**RHTO_04904 Large subunit ribosomal protein L4, Rhodotorula toruloides**

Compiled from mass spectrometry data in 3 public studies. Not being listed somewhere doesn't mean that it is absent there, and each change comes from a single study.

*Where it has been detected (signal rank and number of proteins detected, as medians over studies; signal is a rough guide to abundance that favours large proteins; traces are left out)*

- cultured cells	no. 1100 of 2800 (3 studies, 660 to 1200)

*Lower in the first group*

- 120 h stationary phase vs 48 h exponential phase — Rhodotorula toruloides cells grown on xylose in batch bioreactors — 2.3x (n=3)
- 168 h late stationary phase vs 48 h exponential phase — Rhodotorula toruloides cells grown on xylose in batch bioreactors — 2.5x (n=3)